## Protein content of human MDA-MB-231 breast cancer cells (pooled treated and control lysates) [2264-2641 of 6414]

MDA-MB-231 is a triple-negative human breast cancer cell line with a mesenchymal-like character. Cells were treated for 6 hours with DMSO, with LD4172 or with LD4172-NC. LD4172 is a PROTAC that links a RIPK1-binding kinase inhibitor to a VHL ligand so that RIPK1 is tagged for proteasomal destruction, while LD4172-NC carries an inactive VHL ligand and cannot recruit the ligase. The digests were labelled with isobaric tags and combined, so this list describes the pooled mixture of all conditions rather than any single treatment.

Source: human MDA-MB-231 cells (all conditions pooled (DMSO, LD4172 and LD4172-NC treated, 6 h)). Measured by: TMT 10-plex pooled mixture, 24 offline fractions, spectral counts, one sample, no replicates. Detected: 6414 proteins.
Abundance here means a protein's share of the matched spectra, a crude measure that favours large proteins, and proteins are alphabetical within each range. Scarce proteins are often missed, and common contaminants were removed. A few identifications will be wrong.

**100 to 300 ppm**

| symbol | name |
| --- | --- |
| ACAD8 | Isobutyryl-CoA dehydrogenase, mitochondrial |
| ACSF3 | Malonate--CoA ligase ACSF3, mitochondrial |
| ADAM17 | Disintegrin and metalloproteinase domain-containing protein 17 |
| AGTPBP1 | Cytosolic carboxypeptidase 1 |
| AHDC1 | Transcription factor Gibbin |
| AJUBA | LIM domain-containing protein ajuba |
| AK1 | Adenylate kinase isoenzyme 1 |
| ALCAM | CD166 antigen |
| ALDH4A1 | Delta-1-pyrroline-5-carboxylate dehydrogenase, mitochondrial |
| ALG5 | Dolichyl-phosphate beta-glucosyltransferase |
| ANKRD50 | Ankyrin repeat domain-containing protein 50 |
| ANP32A | Acidic leucine-rich nuclear phosphoprotein 32 family member A |
| ANP32E | Acidic leucine-rich nuclear phosphoprotein 32 family member E |
| APRT | Adenine phosphoribosyltransferase |
| ARAF | Serine/threonine-protein kinase A-Raf |
| ARFGEF1 | Brefeldin A-inhibited guanine nucleotide-exchange protein 1 |
| ARFGEF3 | Brefeldin A-inhibited guanine nucleotide-exchange protein 3 |
| ARHGAP26 | Rho GTPase-activating protein 26 |
| ARHGEF17 | Rho guanine nucleotide exchange factor 17 |
| ARHGEF40 | Rho guanine nucleotide exchange factor 40 |
| ARID4B | AT-rich interactive domain-containing protein 4B |
| ARMCX3 | Armadillo repeat-containing X-linked protein 3 |
| ARPC5 | Actin-related protein 2/3 complex subunit 5 |
| ARPC5L | Actin-related protein 2/3 complex subunit 5-like protein |
| ARPIN | Arpin |
| ASL | Argininosuccinate lyase |
| ASPM | Abnormal spindle-like microcephaly-associated protein |
| ATAD5 | ATPase family AAA domain-containing protein 5 |
| ATF7IP | Activating transcription factor 7-interacting protein 1 |
| ATL1 | Atlastin-1 |
| ATP6V1H | V-type proton ATPase subunit H |
| BASP1 | Brain acid soluble protein 1 |
| BCCIP | BRCA2 and CDKN1A-interacting protein |
| BCKDHA | 2-oxoisovalerate dehydrogenase subunit alpha, mitochondrial |
| BCL2L2 | Bcl-2-like protein 2 |
| BRAP | BRCA1-associated protein |
| BRWD1 | Bromodomain and WD repeat-containing protein 1 |
| BTN2A1 | Butyrophilin subfamily 2 member A1 |
| BUB1 | Mitotic checkpoint serine/threonine-protein kinase BUB1 |
| C11orf68 | UPF0696 protein C11orf68 |
| CALB2 | Calretinin |
| CALCOCO2 | Calcium-binding and coiled-coil domain-containing protein 2 |
| CARM1 | Histone-arginine methyltransferase CARM1 |
| CASP3 | Caspase-3 |
| CBFB | Core-binding factor subunit beta |
| CCDC50 | Coiled-coil domain-containing protein 50 |
| CCND1 | G1/S-specific cyclin-D1 |
| CDH11 | Cadherin-11 |
| CDK5RAP2 | CDK5 regulatory subunit-associated protein 2 |
| CDKAL1 | Threonylcarbamoyladenosine tRNA methylthiotransferase |
| CDV3 | Protein CDV3 homolog |
| CDYL | Chromodomain Y-like protein |
| CELF1 | CUGBP Elav-like family member 1 |
| CEP192 | Centrosomal protein of 192 kDa |
| CEP41 | Centrosomal protein of 41 kDa |
| CEP55 | Centrosomal protein of 55 kDa |
| CHD2 | Chromodomain-helicase-DNA-binding protein 2 |
| CNTNAP1 | Contactin-associated protein 1 |
| COASY | Bifunctional coenzyme A synthase |
| COG1 | Conserved oligomeric Golgi complex subunit 1 |
| COG6 | Conserved oligomeric Golgi complex subunit 6 |
| CPPED1 | Serine/threonine-protein phosphatase CPPED1 |
| CPT2 | Carnitine O-palmitoyltransferase 2, mitochondrial |
| CRK | Adapter molecule crk |
| CSGALNACT2 | Chondroitin sulfate N-acetylgalactosaminyltransferase 2 |
| CSRP2 | Cysteine and glycine-rich protein 2 |
| CSTF1 | Cleavage stimulation factor subunit 1 |
| CTNNAL1 | Alpha-catulin |
| CTSB | Cathepsin B |
| CWC27 | Spliceosome-associated protein CWC27 homolog |
| CYP20A1 | Cytochrome P450 20A1 |
| CYRIB | CYFIP-related Rac1 interactor B |
| DAB2IP | Disabled homolog 2-interacting protein |
| DCAF13 | DDB1- and CUL4-associated factor 13 |
| DDRGK1 | DDRGK domain-containing protein 1 |
| DEF6 | Differentially expressed in FDCP 6 homolog |
| DLC1 | Rho GTPase-activating protein 7 |
| DLGAP4 | Disks large-associated protein 4 |
| DNAAF10 | Dynein axonemal assembly factor 10 |
| DNM1 | Dynamin-1 |
| DRG2 | Developmentally-regulated GTP-binding protein 2 |
| DTL | Denticleless protein homolog |
| DVL1 | Segment polarity protein dishevelled homolog DVL-1 |
| DYNC1LI2 | Cytoplasmic dynein 1 light intermediate chain 2 |
| ECHDC1 | Ethylmalonyl-CoA decarboxylase |
| EDIL3 | EGF-like repeat and discoidin I-like domain-containing protein 3 |
| EHMT1 | Histone-lysine N-methyltransferase EHMT1 |
| EIF2AK4 | eIF-2-alpha kinase GCN2 |
| EIF2B2 | Translation initiation factor eIF2B subunit beta |
| EIF2B3 | Translation initiation factor eIF2B subunit gamma |
| ELL | RNA polymerase II elongation factor ELL |
| ELOA | Elongin-A |
| ENDOD1 | Endonuclease domain-containing 1 protein |
| ENOSF1 | Mitochondrial enolase superfamily member 1 |
| ENSA | Alpha-endosulfine |
| EPG5 | Ectopic P granules protein 5 homolog |
| EPN1 | Epsin-1 |
| EPN2 | Epsin-2 |
| ERCC6 | DNA excision repair protein ERCC-6 |
| EXOSC6 | Exosome complex component MTR3 |
| EZH2 | Histone-lysine N-methyltransferase EZH2 |
| FAM114A2 | Protein FAM114A2 |
| FAM3C | Protein FAM3C |
| FAM98B | Protein FAM98B |
| FBP1 | Fructose-1,6-bisphosphatase 1 |
| FBXO28 | F-box only protein 28 |
| FHIP2A | FHF complex subunit HOOK interacting protein 2A |
| FHL1 | Four and a half LIM domains protein 1 |
| FHL2 | Four and a half LIM domains protein 2 |
| FMR1 | Fragile X messenger ribonucleoprotein 1 |
| FNDC3B | Fibronectin type III domain-containing protein 3B |
| FSTL1 | Follistatin-related protein 1 |
| FUS | RNA-binding protein FUS |
| FUT8 | Alpha-(1,6)-fucosyltransferase |
| GAA | Lysosomal alpha-glucosidase |
| GCLM | Glutamate--cysteine ligase regulatory subunit |
| GFUS | GDP-L-fucose synthase |
| GHDC | GH3 domain-containing protein |
| GIGYF1 | GRB10-interacting GYF protein 1 |
| GLB1 | Beta-galactosidase |
| GLE1 | mRNA export factor GLE1 |
| GMPPA | Mannose-1-phosphate guanylyltransferase regulatory subunit alpha |
| GNPAT | Dihydroxyacetone phosphate acyltransferase |
| GNS | N-acetylglucosamine-6-sulfatase |
| GOLGA1 | Golgin subfamily A member 1 |
| GPATCH4 | G patch domain-containing protein 4 |
| GPHN | Gephyrin |
| GRB2 | Growth factor receptor-bound protein 2 |
| GRWD1 | Glutamate-rich WD repeat-containing protein 1 |
| GTF3C1 | General transcription factor 3C polypeptide 1 |
| HCCS | Holocytochrome c-type synthase |
| HELZ | Probable helicase with zinc finger domain |
| HERC1 | Probable E3 ubiquitin-protein ligase HERC1 |
| HERC4 | Probable E3 ubiquitin-protein ligase HERC4 |
| HERC5 | E3 ISG15--protein ligase HERC5 |
| HEXIM1 | Protein HEXIM1 |
| HPS5 | BLOC-2 complex member HPS5 |
| HS2ST1 | Heparan sulfate 2-O-sulfotransferase 1 |
| IDH2 | Isocitrate dehydrogenase [NADP], mitochondrial |
| IDH3B | Isocitrate dehydrogenase [NAD] subunit beta, mitochondrial |
| IFT172 | Intraflagellar transport protein 172 homolog |
| IFT81 | Intraflagellar transport protein 81 homolog |
| IKBKB | Inhibitor of nuclear factor kappa-B kinase subunit beta |
| ILVBL | 2-hydroxyacyl-CoA lyase 2 |
| IMPDH1 | Inosine-5'-monophosphate dehydrogenase 1 |
| INPP5F | Phosphatidylinositide phosphatase SAC2 |
| INSR | Insulin receptor |
| INTS4 | Integrator complex subunit 4 |
| IRF2BP1 | Interferon regulatory factor 2-binding protein 1 |
| IRS2 | Insulin receptor substrate 2 |
| ISY1 | Pre-mRNA-splicing factor ISY1 homolog |
| ITGA5 | Integrin alpha-5 |
| IWS1 | Protein IWS1 homolog |
| KATNA1 | Katanin p60 ATPase-containing subunit A1 |
| KDM1A | Lysine-specific histone demethylase 1A |
| KDM4A | Lysine-specific demethylase 4A |
| KDM5C | Lysine-specific demethylase 5C |
| KHDRBS1 | KH domain-containing, RNA-binding, signal transduction-associated protein 1 |
| KHNYN | Protein KHNYN |
| KIFC3 | Kinesin-like protein KIFC3 |
| LAMP2 | Lysosome-associated membrane glycoprotein 2 |
| LEMD3 | Inner nuclear membrane protein Man1 |
| LPCAT2 | Lysophosphatidylcholine acyltransferase 2 |
| LRCH4 | Leucine-rich repeat and calponin homology domain-containing protein 4 |
| LRP10 | Low-density lipoprotein receptor-related protein 10 |
| LRRC41 | Leucine-rich repeat-containing protein 41 |
| LTBP1 | Latent-transforming growth factor beta-binding protein 1 |
| LTV1 | Protein LTV1 homolog |
| LZIC | Protein LZIC |
| MAN2A1 | Alpha-mannosidase 2 |
| MAP2K3 | Dual specificity mitogen-activated protein kinase kinase 3 |
| MAP3K6 | Mitogen-activated protein kinase kinase kinase 6 |
| MAP4K5 | Mitogen-activated protein kinase kinase kinase kinase 5 |
| MAPKAPK3 | MAP kinase-activated protein kinase 3 |
| ME2 | NAD-dependent malic enzyme, mitochondrial |
| MED23 | Mediator of RNA polymerase II transcription subunit 23 |
| MGA | MAX gene-associated protein |
| MID1 | E3 ubiquitin-protein ligase Midline-1 |
| MIER1 | Mesoderm induction early response protein 1 |
| MIPEP | Mitochondrial intermediate peptidase |
| MIS18BP1 | Mis18-binding protein 1 |
| MISP | Mitotic interactor and substrate of PLK1 |
| MLEC | Malectin |
| MOV10 | Helicase MOV-10 |
| MRPL13 | Large ribosomal subunit protein uL13m |
| MRPS23 | Small ribosomal subunit protein mS23 |
| MT-CO2 | Cytochrome c oxidase subunit 2 |
| MTMR3 | Phosphatidylinositol-3,5-bisphosphate 3-phosphatase MTMR3 |
| MTPN | Myotrophin |
| MVD | Diphosphomevalonate decarboxylase |
| MXRA7 | Matrix-remodeling-associated protein 7 |
| MYO19 | Unconventional myosin-XIX |
| N4BP1 | NEDD4-binding protein 1 |
| NAA10 | N-alpha-acetyltransferase 10 |
| NACA | Nascent polypeptide-associated complex subunit alpha, muscle-specific form |
| NADSYN1 | Glutamine-dependent NAD(+) synthetase |
| NBEA | Neurobeachin |
| NCAPD3 | Condensin-2 complex subunit D3 |
| NCEH1 | Neutral cholesterol ester hydrolase 1 |
| NCKIPSD | NCK-interacting protein with SH3 domain |
| NECTIN2 | Nectin-2 |
| NEDD1 | Protein NEDD1 |
| NFXL1 | NF-X1-type zinc finger protein NFXL1 |
| NHLRC2 | NHL repeat-containing protein 2 |
| NLE1 | Notchless protein homolog 1 |
| NNMT | Nicotinamide N-methyltransferase |
| NOC3L | Nucleolar complex protein 3 homolog |
| NOM1 | Nucleolar MIF4G domain-containing protein 1 |
| NOP16 | Nucleolar protein 16 |
| NPC1 | NPC intracellular cholesterol transporter 1 |
| NRP2 | Neuropilin-2 |
| NUDT5 | ADP-sugar pyrophosphatase |
| NUSAP1 | Nucleolar and spindle-associated protein 1 |
| ODR4 | Protein odr-4 homolog |
| OGT | UDP-N-acetylglucosamine--peptide N-acetylglucosaminyltransferase 110 kDa subunit |
| OSMR | Oncostatin-M-specific receptor subunit beta |
| OXR1 | Oxidation resistance protein 1 |
| PAIP1 | Polyadenylate-binding protein-interacting protein 1 |
| PARG | Poly(ADP-ribose) glycohydrolase |
| PARN | Poly(A)-specific ribonuclease PARN |
| PARVA | Alpha-parvin |
| PCBP2 | Poly(rC)-binding protein 2 |
| PDCD5 | Programmed cell death protein 5 |
| PDCD6 | Programmed cell death protein 6 |
| PDLIM1 | PDZ and LIM domain protein 1 |
| PDP1 | [Pyruvate dehydrogenase [acetyl-transferring]]-phosphatase 1, mitochondrial |
| PEX14 | Peroxisomal membrane protein PEX14 |
| PEX5 | Peroxisomal targeting signal 1 receptor |
| PFKM | ATP-dependent 6-phosphofructokinase, muscle type |
| PGGT1B | Geranylgeranyl transferase type-1 subunit beta |
| PGLS | 6-phosphogluconolactonase |
| PIK3C3 | Phosphatidylinositol 3-kinase catalytic subunit type 3 |
| PIK3R2 | Phosphatidylinositol 3-kinase regulatory subunit beta |
| PIK3R4 | Phosphoinositide 3-kinase regulatory subunit 4 |
| PITHD1 | PITH domain-containing protein 1 |
| PKP2 | Plakophilin-2 |
| PMS1 | PMS1 protein homolog 1 |
| PODXL | Podocalyxin |
| POLDIP2 | Polymerase delta-interacting protein 2 |
| POLDIP3 | Polymerase delta-interacting protein 3 |
| POLR1C | DNA-directed RNA polymerases I and III subunit RPAC1 |
| PPHLN1 | Periphilin-1 |
| PPP1CA | Serine/threonine-protein phosphatase PP1-alpha catalytic subunit |
| PPP2R2A | Serine/threonine-protein phosphatase 2A 55 kDa regulatory subunit B alpha isoform |
| PRAG1 | Inactive tyrosine-protein kinase PRAG1 |
| PRDX5 | Peroxiredoxin-5, mitochondrial |
| PRKD2 | Serine/threonine-protein kinase D2 |
| PRPF4 | U4/U6 small nuclear ribonucleoprotein Prp4 |
| PSIP1 | PC4 and SFRS1-interacting protein |
| PSMA4 | Proteasome subunit alpha type-4 |
| PSMC4 | 26S proteasome regulatory subunit 6B |
| PSMD5 | 26S proteasome non-ATPase regulatory subunit 5 |
| PTPA | Serine/threonine-protein phosphatase 2A activator |
| PUM3 | Pumilio homolog 3 |
| PURB | Transcriptional regulator protein Pur-beta |
| QSOX2 | Sulfhydryl oxidase 2 |
| RAB13 | Ras-related protein Rab-13 |
| RAB18 | Ras-related protein Rab-18 |
| RAB2B | Ras-related protein Rab-2B |
| RAB5C | Ras-related protein Rab-5C |
| RAD23A | UV excision repair protein RAD23 homolog A |
| RAE1 | mRNA export factor RAE1 |
| RANBP10 | Ran-binding protein 10 |
| RARS2 | Probable arginine--tRNA ligase, mitochondrial |
| RBM17 | Splicing factor 45 |
| RBM47 | RNA-binding protein 47 |
| RCC1 | Regulator of chromosome condensation |
| RELCH | RAB11-binding protein RELCH |
| REPS1 | RalBP1-associated Eps domain-containing protein 1 |
| RFC2 | Replication factor C subunit 2 |
| RIPK1 | Receptor-interacting serine/threonine-protein kinase 1 |
| RPAP1 | RNA polymerase II-associated protein 1 |
| RPL11 | Large ribosomal subunit protein uL5 |
| RPL22 | Large ribosomal subunit protein eL22 |
| RPL27A | Large ribosomal subunit protein uL15 |
| RPL36 | Large ribosomal subunit protein eL36 |
| RPS27 | Small ribosomal subunit protein eS27 |
| RPS6KC1 | Ribosomal protein S6 kinase delta-1 |
| RSRC2 | Arginine/serine-rich coiled-coil protein 2 |
| RTF2 | Replication termination factor 2 |
| RTN4 | Reticulon-4 |
| S100A16 | Protein S100-A16 |
| SAR1A | Small COPII coat GTPase SAR1A |
| SARS2 | Serine--tRNA ligase, mitochondrial |
| SBNO1 | Protein strawberry notch homolog 1 |
| SCO2 | Protein SCO2 homolog, mitochondrial |
| SDAD1 | Protein SDA1 homolog |
| SECISBP2L | Selenocysteine insertion sequence-binding protein 2-like |
| SELENOO | Protein adenylyltransferase SelO, mitochondrial |
| SETD1A | Histone-lysine N-methyltransferase SETD1A |
| SETDB1 | Histone-lysine N-methyltransferase SETDB1 |
| SGTA | Small glutamine-rich tetratricopeptide repeat-containing protein alpha |
| SH3BGRL | Adapter SH3BGRL |
| SH3GLB2 | Endophilin-B2 |
| SHCBP1 | SHC SH2 domain-binding protein 1 |
| SHROOM1 | Protein Shroom1 |
| SHROOM2 | Protein Shroom2 |
| SIN3B | Paired amphipathic helix protein Sin3b |
| SIPA1 | Signal-induced proliferation-associated protein 1 |
| SKP1 | S-phase kinase-associated protein 1 |
| SLBP | Histone RNA hairpin-binding protein |
| SLC12A9 | Solute carrier family 12 member 9 |
| SLC16A3 | Monocarboxylate transporter 4 |
| SLC4A7 | Sodium bicarbonate cotransporter 3 |
| SMAD2 | Mothers against decapentaplegic homolog 2 |
| SMG6 | Telomerase-binding protein EST1A |
| SMG8 | Nonsense-mediated mRNA decay factor SMG8 |
| SNRPA | U1 small nuclear ribonucleoprotein A |
| SNRPB | Small nuclear ribonucleoprotein-associated proteins B and B' |
| SNX12 | Sorting nexin-12 |
| SORBS2 | Sorbin and SH3 domain-containing protein 2 |
| SORD | Sorbitol dehydrogenase |
| SORT1 | Sortilin |
| SOS1 | Son of sevenless homolog 1 |
| SP1 | Transcription factor Sp1 |
| SRPK2 | SRSF protein kinase 2 |
| SRPRB | Signal recognition particle receptor subunit beta |
| STAG2 | Cohesin subunit SA-2 |
| STRAP | Serine-threonine kinase receptor-associated protein |
| SYNRG | Synergin gamma |
| TAOK2 | Serine/threonine-protein kinase TAO2 |
| TARDBP | TAR DNA-binding protein 43 |
| TBC1D13 | TBC1 domain family member 13 |
| TBC1D15 | TBC1 domain family member 15 |
| TBC1D23 | TBC1 domain family member 23 |
| TBCC | Tubulin-specific chaperone C |
| TBL2 | Transducin beta-like protein 2 |
| TGOLN2 | Trans-Golgi network integral membrane protein 2 |
| TIMP3 | Metalloproteinase inhibitor 3 |
| TIPRL | TIP41-like protein |
| TK1 | Thymidine kinase, cytosolic |
| TM9SF1 | Transmembrane 9 superfamily member 1 |
| TOP3A | DNA topoisomerase 3-alpha |
| TOR4A | Torsin-4A |
| TRAF2 | TNF receptor-associated factor 2 |
| TRAPPC10 | Trafficking protein particle complex subunit 10 |
| TRIM21 | E3 ubiquitin-protein ligase TRIM21 |
| TRIM32 | E3 ubiquitin-protein ligase TRIM32 |
| TRMT2A | tRNA (uracil-5-)-methyltransferase homolog A |
| TRNT1 | CCA tRNA nucleotidyltransferase 1, mitochondrial |
| TSC22D2 | TSC22 domain family protein 2 |
| TSR1 | Pre-rRNA-processing protein TSR1 homolog |
| TST | Thiosulfate sulfurtransferase |
| TTC1 | Tetratricopeptide repeat protein 1 |
| TTC12 | Tetratricopeptide repeat protein 12 |
| TTC17 | Tetratricopeptide repeat protein 17 |
| TTI2 | TELO2-interacting protein 2 |
| TUBGCP6 | Gamma-tubulin complex component 6 |
| TWF1 | Twinfilin-1 |
| TWF2 | Twinfilin-2 |
| TXLNG | Gamma-taxilin |
| TXN | Thioredoxin |
| U2AF2 | Splicing factor U2AF 65 kDa subunit |
| UBAP2 | Ubiquitin-associated protein 2 |
| UBR1 | E3 ubiquitin-protein ligase UBR1 |
| UCHL5 | Ubiquitin carboxyl-terminal hydrolase isozyme L5 |
| UCKL1 | Uridine-cytidine kinase-like 1 |
| UFD1 | Ubiquitin recognition factor in ER-associated degradation protein 1 |
| URGCP | Up-regulator of cell proliferation |
| USP10 | Ubiquitin carboxyl-terminal hydrolase 10 |
| USP19 | Ubiquitin carboxyl-terminal hydrolase 19 |
| USP28 | Ubiquitin carboxyl-terminal hydrolase 28 |
| VPS26A | Vacuolar protein sorting-associated protein 26A |
| VPS29 | Vacuolar protein sorting-associated protein 29 |
| VPS36 | Vacuolar protein-sorting-associated protein 36 |
| VPS45 | Vacuolar protein sorting-associated protein 45 |
| WASF2 | Actin-binding protein WASF2 |
| WASHC4 | WASH complex subunit 4 |
| WDR33 | pre-mRNA 3' end processing protein WDR33 |
| WDR43 | WD repeat-containing protein 43 |
| WDR70 | WD repeat-containing protein 70 |
| YBX3 | Y-box-binding protein 3 |
| ZBTB46 | Zinc finger and BTB domain-containing protein 46 |
| ZC3H11A | Zinc finger CCCH domain-containing protein 11A |
| ZC3H7A | Zinc finger CCCH domain-containing protein 7A |
| ZMPSTE24 | CAAX prenyl protease 1 homolog |
| ZNF217 | Zinc finger protein 217 |
| ZNF318 | Zinc finger protein 318 |